## qki2 Protein quaking-B in Danio rerio [Q6P104]

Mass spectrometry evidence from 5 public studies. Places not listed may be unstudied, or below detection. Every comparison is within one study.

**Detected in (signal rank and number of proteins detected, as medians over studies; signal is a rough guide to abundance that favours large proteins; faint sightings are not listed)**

- ventricle: rank 1500 of 5000 (1 study)
- atrium: rank 1700 of 5300 (1 study)
- embryo: rank 2700 of 7700 (1 study)
- larva: rank 3500 of 6000 (1 study)
- larval trunk: rank 3500 of 5700 (1 study)
- PAC2 cells: rank 4000 of 6400 (1 study)